hmg20a, High mobility group protein 20A in Xenopus laevis

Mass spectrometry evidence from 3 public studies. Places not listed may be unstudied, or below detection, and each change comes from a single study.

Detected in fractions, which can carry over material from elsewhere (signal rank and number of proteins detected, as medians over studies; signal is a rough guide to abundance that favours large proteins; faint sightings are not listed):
  egg extract, chromatin	rank 320 of 1200 (1 study)

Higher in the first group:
  chromatin-bound proteins from sperm chromatin incubated in Xenopus laevis egg extract | UV-C (2000 J/m2) treated vs untreated sperm chromatin, both in mock-depleted extract | 1.5x (n=4)

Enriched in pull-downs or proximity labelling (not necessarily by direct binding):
  antibody pull-downs from Xenopus laevis egg extract | SCAI-N antibody pull-down vs control IgG | 19x (n=4)
  antibody pull-downs from Xenopus laevis egg extract | SCAI-C antibody pull-down vs control IgG | 16x (n=4)
  DNA-bead pull-downs from Xenopus laevis egg extract | DNA beads vs control | 8.5x (n=4)